Bacillus subtilis yphF (Uncharacterized protein YphF)

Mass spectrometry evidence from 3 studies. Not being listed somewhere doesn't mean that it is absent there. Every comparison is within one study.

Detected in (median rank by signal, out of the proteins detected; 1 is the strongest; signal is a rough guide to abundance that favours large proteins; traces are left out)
* cultured cells — rank 930 of 1600 (1 study)
* pellicle biofilm — rank 1300 of 2500 (1 study)

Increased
* Bacillus subtilis 168 cells grown in LB; transition phase vs late exponential phase, wild type: quantified only in WT transition (n=4)
* pellicle biofilm of Bacillus subtilis NCIB 3610; 20 h vs 8 h of biofilm growth: 1.8-fold (n=3)
* pellicle biofilm of Bacillus subtilis NCIB 3610; 32 h vs 8 h of biofilm growth: 2.1-fold (n=3)